Oryza sativa Os03g0324800 protein (Os03g0324800)

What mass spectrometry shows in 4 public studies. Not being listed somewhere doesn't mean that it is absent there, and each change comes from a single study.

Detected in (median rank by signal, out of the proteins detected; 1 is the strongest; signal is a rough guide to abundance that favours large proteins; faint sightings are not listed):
* seed [#1500 of 6000 (1 study)]
* cultured cells [#970 of 1900 (1 study)]
* leaf [#3300 of 7800 (3 studies, 3000 to 6500)]

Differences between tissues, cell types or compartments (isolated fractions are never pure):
* Oryza sativa; seed vs leaf: 2.6x higher (n=3)